H25P06.1 – Phosphotransferase in Caenorhabditis elegans

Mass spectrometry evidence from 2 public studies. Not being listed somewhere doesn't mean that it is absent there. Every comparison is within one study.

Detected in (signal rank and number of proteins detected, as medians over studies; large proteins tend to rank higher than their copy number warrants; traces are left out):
• L4 larva	rank 1300 of 6000 (1 study)
• whole body	rank 1500 of 5800 (2 studies, 1300 to 1700)

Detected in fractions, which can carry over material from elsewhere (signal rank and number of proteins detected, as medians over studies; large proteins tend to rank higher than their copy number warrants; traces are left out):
• L4 larva, mitochondria	rank 1300 of 5900 (1 study)